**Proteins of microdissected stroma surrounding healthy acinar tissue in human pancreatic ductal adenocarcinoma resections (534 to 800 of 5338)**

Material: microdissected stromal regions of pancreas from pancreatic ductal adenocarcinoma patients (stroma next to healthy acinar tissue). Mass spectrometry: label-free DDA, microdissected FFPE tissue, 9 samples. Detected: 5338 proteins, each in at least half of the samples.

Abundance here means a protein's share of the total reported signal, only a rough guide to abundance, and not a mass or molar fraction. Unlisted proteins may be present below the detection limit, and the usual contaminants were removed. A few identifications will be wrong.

| gene name | description | share (%) | seen in |
| --- | --- | --- | --- |
| IARS2 | Isoleucine--tRNA ligase, mitochondrial | 0.023 | 9/9 |
| RNH1 | Ribonuclease inhibitor | 0.023 | 9/9 |
| KNG1 | Kininogen-1 | 0.022 | 9/9 |
| AP1B1 | AP-1 complex subunit beta-1 | 0.022 | 9/9 |
| EDC3 | Enhancer of mRNA-decapping protein 3 | 0.022 | 9/9 |
| ARF4 | ADP-ribosylation factor 4 | 0.022 | 9/9 |
| GBP1 | Guanylate-binding protein 1 | 0.022 | 9/9 |
| RAB11B | Ras-related protein Rab-11B | 0.022 | 9/9 |
| ARPC4 | Actin-related protein 2/3 complex subunit 4 | 0.022 | 9/9 |
| RTN3 | Reticulon-3 | 0.022 | 9/9 |
| CCDC7 | Coiled-coil domain-containing protein 7 | 0.022 | 8/9 |
| SUB1 | Activated RNA polymerase II transcriptional coactivator p15 | 0.022 | 9/9 |
| LTBP2 | Latent-transforming growth factor beta-binding protein 2 | 0.022 | 9/9 |
| UBA3 | NEDD8-activating enzyme E1 catalytic subunit | 0.022 | 9/9 |
| ARPC1B | Actin-related protein 2/3 complex subunit 1B | 0.022 | 9/9 |
| FNBP1L | Formin-binding protein 1-like | 0.022 | 9/9 |
| WRNIP1 | ATPase WRNIP1 | 0.022 | 9/9 |
| DARS1 | Aspartate--tRNA ligase, cytoplasmic | 0.022 | 9/9 |
| RAN | GTP-binding nuclear protein Ran | 0.022 | 9/9 |
| MYL12B | Myosin regulatory light chain 12B | 0.022 | 9/9 |
| PGD | 6-phosphogluconate dehydrogenase, decarboxylating | 0.021 | 9/9 |
| KHSRP | Far upstream element-binding protein 2 | 0.021 | 9/9 |
| HNRNPD | Heterogeneous nuclear ribonucleoprotein D0 | 0.021 | 9/9 |
| CAPZA1 | F-actin-capping protein subunit alpha-1 | 0.021 | 9/9 |
| TMPO | Lamina-associated polypeptide 2, isoforms beta/gamma | 0.021 | 9/9 |
| GCN1 | Stalled ribosome sensor GCN1 | 0.021 | 9/9 |
| CAPN2 | Calpain-2 catalytic subunit | 0.021 | 9/9 |
| EBNA1BP2 | Probable rRNA-processing protein EBP2 | 0.021 | 8/9 |
| PSMB1 | Proteasome subunit beta type-1 | 0.021 | 9/9 |
| ARHGDIB | Rho GDP-dissociation inhibitor 2 | 0.021 | 9/9 |
| CCT6A | T-complex protein 1 subunit zeta | 0.021 | 9/9 |
| AHSG | Alpha-2-HS-glycoprotein | 0.021 | 9/9 |
| DNPEP | Aspartyl aminopeptidase | 0.021 | 9/9 |
| PAFAH1B1 | Platelet-activating factor acetylhydrolase IB subunit beta | 0.021 | 9/9 |
| RAB14 | Ras-related protein Rab-14 | 0.02 | 9/9 |
| RPS8 | Small ribosomal subunit protein eS8 | 0.02 | 9/9 |
| MYO6 | Unconventional myosin-VI | 0.02 | 9/9 |
| RPS6 | Small ribosomal subunit protein eS6 | 0.02 | 9/9 |
| DDOST | Dolichyl-diphosphooligosaccharide--protein glycosyltransferase 48 kDa subunit | 0.02 | 9/9 |
| LRPPRC | Leucine-rich PPR motif-containing protein, mitochondrial | 0.02 | 9/9 |
| CTNNB1 | Catenin beta-1 | 0.02 | 9/9 |
| CTNNA1 | Catenin alpha-1 | 0.02 | 9/9 |
| ECI1 | Enoyl-CoA delta isomerase 1, mitochondrial | 0.02 | 9/9 |
| ANXA11 | Annexin A11 | 0.02 | 9/9 |
| TMEM43 | Transmembrane protein 43 | 0.02 | 9/9 |
| LAMA4 | Laminin subunit alpha-4 | 0.02 | 9/9 |
| PIGR | Polymeric immunoglobulin receptor | 0.02 | 9/9 |
| RAB7A | Ras-related protein Rab-7a | 0.02 | 9/9 |
| HLA-DRB1 | HLA class II histocompatibility antigen, DRB1 beta chain | 0.02 | 9/9 |
| ZC3H14 | Zinc finger CCCH domain-containing protein 14 | 0.02 | 9/9 |
| COPG1 | Coatomer subunit gamma-1 | 0.02 | 9/9 |
| GSTA2 | Glutathione S-transferase A2 | 0.02 | 9/9 |
| OGDH | 2-oxoglutarate dehydrogenase complex component E1 | 0.02 | 9/9 |
| STIP1 | Stress-induced-phosphoprotein 1 | 0.02 | 9/9 |
| MAP4 | Microtubule-associated protein 4 | 0.02 | 9/9 |
| SEPTIN9 | Septin-9 | 0.02 | 9/9 |
| STX8 | Syntaxin-8 | 0.02 | 9/9 |
| QARS1 | Glutamine--tRNA ligase | 0.02 | 9/9 |
| HMGB1 | High mobility group protein B1 | 0.02 | 9/9 |
| PHB2 | Prohibitin-2 | 0.02 | 9/9 |
| SLC25A3 | Solute carrier family 25 member 3 | 0.02 | 9/9 |
| ALDH9A1 | 4-trimethylaminobutyraldehyde dehydrogenase | 0.019 | 9/9 |
| PSMA6 | Proteasome subunit alpha type-6 | 0.019 | 9/9 |
| RPL13 | Large ribosomal subunit protein eL13 | 0.019 | 9/9 |
| THY1 | Thy-1 membrane glycoprotein | 0.019 | 9/9 |
| YWHAQ | 14-3-3 protein theta | 0.019 | 9/9 |
| RPL26 | Large ribosomal subunit protein uL24 | 0.019 | 9/9 |
| RAD23B | UV excision repair protein RAD23 homolog B | 0.019 | 9/9 |
| CTNND1 | Catenin delta-1 | 0.019 | 9/9 |
| CS | Citrate synthase, mitochondrial | 0.019 | 9/9 |
| ALDH1L2 | Mitochondrial 10-formyltetrahydrofolate dehydrogenase | 0.019 | 9/9 |
| ITGB1 | Integrin beta-1 | 0.019 | 9/9 |
| PLIN3 | Perilipin-3 | 0.019 | 9/9 |
| PDLIM5 | PDZ and LIM domain protein 5 | 0.019 | 9/9 |
| GOLGB1 | Golgin subfamily B member 1 | 0.019 | 9/9 |
| STAT3 | Signal transducer and activator of transcription 3 | 0.019 | 9/9 |
| NUP54 | Nucleoporin p54 | 0.019 | 9/9 |
| CALM3 | Calmodulin-3 | 0.019 | 9/9 |
| MYLK | Myosin light chain kinase, smooth muscle | 0.019 | 9/9 |
| UCHL1 | Ubiquitin carboxyl-terminal hydrolase isozyme L1 | 0.019 | 9/9 |
| ARL1 | ADP-ribosylation factor-like protein 1 | 0.019 | 9/9 |
| NNMT | Nicotinamide N-methyltransferase | 0.019 | 9/9 |
| RBMX | RNA-binding motif protein, X chromosome | 0.019 | 9/9 |
| ECH1 | Delta(3,5)-Delta(2,4)-dienoyl-CoA isomerase, mitochondrial | 0.019 | 9/9 |
| RBBP4 | Histone-binding protein RBBP4 | 0.018 | 9/9 |
| CTTN | Src substrate cortactin | 0.018 | 9/9 |
| TMOD3 | Tropomodulin-3 | 0.018 | 9/9 |
| MTMR14 | Phosphatidylinositol-3,5-bisphosphate 3-phosphatase MTMR14 | 0.018 | 9/9 |
| TXN | Thioredoxin | 0.018 | 9/9 |
| NSF | Vesicle-fusing ATPase | 0.018 | 9/9 |
| AKR7A2 | Aflatoxin B1 aldehyde reductase member 2 | 0.018 | 9/9 |
| GOLGA3 | Golgin subfamily A member 3 | 0.018 | 9/9 |
| RAP1B | Ras-related protein Rap-1b | 0.018 | 9/9 |
| CORO1B | Coronin-1B | 0.018 | 9/9 |
| MAPK3 | Mitogen-activated protein kinase 3 | 0.018 | 9/9 |
| PTBP1 | Polypyrimidine tract-binding protein 1 | 0.018 | 9/9 |
| SNRPD2 | Small nuclear ribonucleoprotein Sm D2 | 0.018 | 9/9 |
| EIF4A2 | Eukaryotic initiation factor 4A-II | 0.018 | 9/9 |
| APRT | Adenine phosphoribosyltransferase | 0.018 | 9/9 |
| EIF5A | Eukaryotic translation initiation factor 5A-1 | 0.018 | 9/9 |
| CCT4 | T-complex protein 1 subunit delta | 0.018 | 9/9 |
| UQCRB | Cytochrome b-c1 complex subunit 7 | 0.018 | 9/9 |
| SRI | Sorcin | 0.018 | 9/9 |
| GSTM3 | Glutathione S-transferase Mu 3 | 0.018 | 9/9 |
| FERMT2 | Fermitin family homolog 2 | 0.018 | 9/9 |
| FERMT3 | Fermitin family homolog 3 | 0.018 | 9/9 |
| A1BG | Alpha-1B-glycoprotein | 0.018 | 9/9 |
| RENBP | N-acylglucosamine 2-epimerase | 0.017 | 9/9 |
| PSMA1 | Proteasome subunit alpha type-1 | 0.017 | 9/9 |
| LMAN2 | Vesicular integral-membrane protein VIP36 | 0.017 | 9/9 |
| PDHA1 | Pyruvate dehydrogenase E1 component subunit alpha, somatic form, mitochondrial | 0.017 | 9/9 |
| CFHR1 | Complement factor H-related protein 1 | 0.017 | 9/9 |
| S100A11 | Protein S100-A11 | 0.017 | 9/9 |
| IQGAP2 | Ras GTPase-activating-like protein IQGAP2 | 0.017 | 9/9 |
| RPL35A | Large ribosomal subunit protein eL33 | 0.017 | 9/9 |
| NUCB1 | Nucleobindin-1 | 0.017 | 9/9 |
| SNX2 | Sorting nexin-2 | 0.017 | 9/9 |
| GAA | Lysosomal alpha-glucosidase | 0.017 | 9/9 |
| LCN2 | Neutrophil gelatinase-associated lipocalin | 0.017 | 9/9 |
| TPM2 | Tropomyosin beta chain | 0.017 | 9/9 |
| GPX3 | Glutathione peroxidase 3 | 0.017 | 9/9 |
| UFC1 | Ubiquitin-fold modifier-conjugating enzyme 1 | 0.017 | 9/9 |
| TMT1A | Thiol S-methyltransferase TMT1A | 0.017 | 9/9 |
| RPL10A | Large ribosomal subunit protein uL1 | 0.017 | 9/9 |
| ESYT1 | Extended synaptotagmin-1 | 0.017 | 9/9 |
| H2AC21 | Histone H2A type 2-B | 0.017 | 9/9 |
| ANXA7 | Annexin A7 | 0.017 | 9/9 |
| CCT7 | T-complex protein 1 subunit eta | 0.017 | 9/9 |
| EFHD2 | EF-hand domain-containing protein D2 | 0.017 | 9/9 |
| PYGL | Glycogen phosphorylase, liver form | 0.017 | 9/9 |
| ARCN1 | Coatomer subunit delta | 0.017 | 9/9 |
| GLG1 | Golgi apparatus protein 1 | 0.017 | 9/9 |
| EPX | Eosinophil peroxidase | 0.017 | 9/9 |
| XPO1 | Exportin-1 | 0.017 | 9/9 |
| IARS1 | Isoleucine--tRNA ligase, cytoplasmic | 0.016 | 9/9 |
| DDX1 | ATP-dependent RNA helicase DDX1 | 0.016 | 9/9 |
| RPS15A | Small ribosomal subunit protein uS8 | 0.016 | 9/9 |
| COX4I1 | Cytochrome c oxidase subunit 4 isoform 1, mitochondrial | 0.016 | 9/9 |
| KARS1 | Lysine--tRNA ligase | 0.016 | 9/9 |
| DNM2 | Dynamin-2 | 0.016 | 9/9 |
| SOD3 | Extracellular superoxide dismutase [Cu-Zn] | 0.016 | 9/9 |
| GMDS | GDP-mannose 4,6 dehydratase | 0.016 | 9/9 |
| RPS26 | Small ribosomal subunit protein eS26 | 0.016 | 9/9 |
| UBR4 | E3 ubiquitin-protein ligase UBR4 | 0.016 | 9/9 |
| ATP8B1 | Phospholipid-transporting ATPase IC | 0.016 | 9/9 |
| ATP5PB | ATP synthase peripheral stalk subunit b, mitochondrial | 0.016 | 9/9 |
| B2M | Beta-2-microglobulin | 0.016 | 9/9 |
| GPX1 | Glutathione peroxidase 1 | 0.016 | 9/9 |
| PODN | Podocan | 0.016 | 9/9 |
| RPL13A | Large ribosomal subunit protein uL13 | 0.016 | 9/9 |
| POF1B | Protein POF1B | 0.016 | 9/9 |
| RPL23A | Large ribosomal subunit protein uL23 | 0.016 | 9/9 |
| SLC25A12 | Electrogenic aspartate/glutamate antiporter SLC25A12, mitochondrial | 0.016 | 9/9 |
| RAB2A | Ras-related protein Rab-2A | 0.016 | 9/9 |
| PRDX5 | Peroxiredoxin-5, mitochondrial | 0.016 | 9/9 |
| FKBP11 | Peptidyl-prolyl cis-trans isomerase FKBP11 | 0.016 | 9/9 |
| LARS1 | Leucine--tRNA ligase, cytoplasmic | 0.016 | 9/9 |
| H2AZ2 | Histone H2A.V | 0.016 | 9/9 |
| RPL17 | Large ribosomal subunit protein uL22 | 0.016 | 9/9 |
| SERPIND1 | Heparin cofactor 2 | 0.016 | 9/9 |
| ETFB | Electron transfer flavoprotein subunit beta | 0.016 | 9/9 |
| TPP1 | Tripeptidyl-peptidase 1 | 0.016 | 9/9 |
| TUBB6 | Tubulin beta-6 chain | 0.016 | 9/9 |
| RPL8 | Large ribosomal subunit protein uL2 | 0.016 | 9/9 |
| GCNT3 | Beta-1,3-galactosyl-O-glycosyl-glycoprotein beta-1,6-N-acetylglucosaminyltransferase 3 | 0.016 | 9/9 |
| TJP1 | Tight junction protein 1 | 0.016 | 9/9 |
| FSCN1 | Fascin | 0.016 | 9/9 |
| ILF2 | Interleukin enhancer-binding factor 2 | 0.016 | 9/9 |
| RPS19 | Small ribosomal subunit protein eS19 | 0.016 | 9/9 |
| TOLLIP | Toll-interacting protein | 0.016 | 9/9 |
| LTBP1 | Latent-transforming growth factor beta-binding protein 1 | 0.016 | 9/9 |
| RPL12 | Large ribosomal subunit protein uL11 | 0.016 | 9/9 |
| S100A8 | Protein S100-A8 | 0.015 | 9/9 |
| CSRP1 | Cysteine and glycine-rich protein 1 | 0.015 | 9/9 |
| ACAT1 | Acetyl-CoA acetyltransferase, mitochondrial | 0.015 | 9/9 |
| ABHD14B | Putative protein-lysine deacylase ABHD14B | 0.015 | 9/9 |
| APEH | Acylamino-acid-releasing enzyme | 0.015 | 9/9 |
| EHD4 | EH domain-containing protein 4 | 0.015 | 9/9 |
| ASAH1 | Acid ceramidase | 0.015 | 9/9 |
| C1S | Complement C1s subcomponent | 0.015 | 9/9 |
| SERPINF2 | Alpha-2-antiplasmin | 0.015 | 9/9 |
| ORM1 | Alpha-1-acid glycoprotein 1 | 0.015 | 9/9 |
| GSR | Glutathione reductase, mitochondrial | 0.015 | 9/9 |
| PRKAR1A | cAMP-dependent protein kinase type I-alpha regulatory subunit | 0.015 | 9/9 |
| TUBA1A | Tubulin alpha-1A chain | 0.015 | 9/9 |
| TBCD | Tubulin-specific chaperone D | 0.015 | 9/9 |
| SNRNP70 | U1 small nuclear ribonucleoprotein 70 kDa | 0.015 | 9/9 |
| PRPF8 | Pre-mRNA-processing-splicing factor 8 | 0.015 | 9/9 |
| DMBT1 | Scavenger receptor cysteine-rich domain-containing protein DMBT1 | 0.015 | 9/9 |
| ARL8B | ADP-ribosylation factor-like protein 8B | 0.015 | 9/9 |
| USP7 | Ubiquitin carboxyl-terminal hydrolase 7 | 0.015 | 9/9 |
| NAGK | N-acetyl-D-glucosamine kinase | 0.015 | 9/9 |
| NOP56 | Nucleolar protein 56 | 0.015 | 9/9 |
| SLC25A24 | Mitochondrial adenyl nucleotide antiporter SLC25A24 | 0.015 | 9/9 |
| UGDH | UDP-glucose 6-dehydrogenase | 0.015 | 9/9 |
| CPNE1 | Copine-1 | 0.015 | 9/9 |
| RPL27A | Large ribosomal subunit protein uL15 | 0.015 | 9/9 |
| RPS10 | Small ribosomal subunit protein eS10 | 0.015 | 9/9 |
| PABPC1 | Polyadenylate-binding protein 1 | 0.015 | 9/9 |
| PRDX3 | Thioredoxin-dependent peroxide reductase, mitochondrial | 0.015 | 9/9 |
| DCTN2 | Dynactin subunit 2 | 0.015 | 9/9 |
| PDXDC1 | Pyridoxal-dependent decarboxylase domain-containing protein 1 | 0.015 | 9/9 |
| MATR3 | Matrin-3 | 0.015 | 9/9 |
| QSOX1 | Sulfhydryl oxidase 1 | 0.015 | 9/9 |
| MT-CO2 | Cytochrome c oxidase subunit 2 | 0.015 | 9/9 |
| RPL22 | Large ribosomal subunit protein eL22 | 0.015 | 9/9 |
| PAPSS2 | Bifunctional 3'-phosphoadenosine 5'-phosphosulfate synthase 2 | 0.015 | 9/9 |
| RPLP2 | Large ribosomal subunit protein P2 | 0.015 | 9/9 |
| LPP | Lipoma-preferred partner | 0.015 | 9/9 |
| CAPNS1 | Calpain small subunit 1 | 0.015 | 9/9 |
| ADD1 | Alpha-adducin | 0.015 | 9/9 |
| PFKL | ATP-dependent 6-phosphofructokinase, liver type | 0.015 | 9/9 |
| USP5 | Ubiquitin carboxyl-terminal hydrolase 5 | 0.015 | 9/9 |
| GOT1 | Aspartate aminotransferase, cytoplasmic | 0.015 | 9/9 |
| EFTUD2 | 116 kDa U5 small nuclear ribonucleoprotein component | 0.015 | 9/9 |
| PSMA7 | Proteasome subunit alpha type-7 | 0.014 | 9/9 |
| ARL6IP5 | PRA1 family protein 3 | 0.014 | 9/9 |
| C8B | Complement component C8 beta chain | 0.014 | 9/9 |
| GOT2 | Aspartate aminotransferase, mitochondrial | 0.014 | 9/9 |
| PMM2 | Phosphomannomutase 2 | 0.014 | 9/9 |
| RCN1 | Reticulocalbin-1 | 0.014 | 9/9 |
| WASF2 | Actin-binding protein WASF2 | 0.014 | 9/9 |
| MOXD1 | DBH-like monooxygenase protein 1 | 0.014 | 9/9 |
| LMAN1 | Protein ERGIC-53 | 0.014 | 9/9 |
| ZYX | Zyxin | 0.014 | 9/9 |
| P0DOX2 | Immunoglobulin alpha-2 heavy chain | 0.014 | 9/9 |
| EIF3L | Eukaryotic translation initiation factor 3 subunit L | 0.014 | 9/9 |
| HSPA4 | Heat shock 70 kDa protein 4 | 0.014 | 9/9 |
| RPL32 | Large ribosomal subunit protein eL32 | 0.014 | 9/9 |
| ITGAV | Integrin alpha-V | 0.014 | 9/9 |
| RAB6A | Ras-related protein Rab-6A | 0.014 | 9/9 |
| FCGBP | IgGFc-binding protein | 0.014 | 9/9 |
| MYO1A | Unconventional myosin-Ia | 0.014 | 9/9 |
| EHD1 | EH domain-containing protein 1 | 0.014 | 9/9 |
| DHX15 | ATP-dependent RNA helicase DHX15 | 0.014 | 9/9 |
| PRPH | Peripherin | 0.014 | 9/9 |
| DDX5 | Probable ATP-dependent RNA helicase DDX5 | 0.014 | 9/9 |
| KIF5B | Kinesin-1 heavy chain | 0.014 | 9/9 |
| OLFML3 | Olfactomedin-like protein 3 | 0.014 | 9/9 |
| HLA-A | HLA class I histocompatibility antigen, A alpha chain | 0.014 | 9/9 |
| RUVBL2 | RuvB-like 2 | 0.014 | 9/9 |
| GPNMB | Transmembrane glycoprotein NMB | 0.014 | 9/9 |
| SEC22B | Vesicle-trafficking protein SEC22b | 0.014 | 9/9 |
| KTN1 | Kinectin | 0.014 | 9/9 |
| PSMA3 | Proteasome subunit alpha type-3 | 0.014 | 9/9 |
| AGR2 | Anterior gradient protein 2 homolog | 0.014 | 9/9 |
| SORBS1 | Sorbin and SH3 domain-containing protein 1 | 0.014 | 9/9 |
| DLST | Dihydrolipoyllysine-residue succinyltransferase component of 2-oxoglutarate dehydrogenase complex, mitochondrial | 0.014 | 9/9 |
| G6PD | Glucose-6-phosphate 1-dehydrogenase | 0.014 | 9/9 |
| SDHA | Succinate dehydrogenase [ubiquinone] flavoprotein subunit, mitochondrial | 0.014 | 9/9 |
| COL21A1 | Collagen alpha-1(XXI) chain | 0.014 | 9/9 |
| HSD17B4 | Peroxisomal multifunctional enzyme type 2 | 0.014 | 9/9 |
| RPL35 | Large ribosomal subunit protein uL29 | 0.014 | 9/9 |
| RPL31 | Large ribosomal subunit protein eL31 | 0.014 | 9/9 |
| RPL34 | Large ribosomal subunit protein eL34 | 0.014 | 9/9 |
| AK1 | Adenylate kinase isoenzyme 1 | 0.014 | 9/9 |
| RARS1 | Arginine--tRNA ligase, cytoplasmic | 0.013 | 9/9 |
| PARP1 | Poly [ADP-ribose] polymerase 1 | 0.013 | 9/9 |
| TKFC | Triokinase/FMN cyclase | 0.013 | 9/9 |
| UQCRC2 | Cytochrome b-c1 complex subunit 2, mitochondrial | 0.013 | 9/9 |
| CALU | Calumenin | 0.013 | 9/9 |
| RPS25 | Small ribosomal subunit protein eS25 | 0.013 | 9/9 |
| AP2B1 | AP-2 complex subunit beta | 0.013 | 9/9 |
| NIBAN2 | Protein Niban 2 | 0.013 | 9/9 |
| TNC | Tenascin | 0.013 | 9/9 |
| HUWE1 | E3 ubiquitin-protein ligase HUWE1 | 0.013 | 9/9 |
| GRHPR | Glyoxylate reductase/hydroxypyruvate reductase | 0.013 | 9/9 |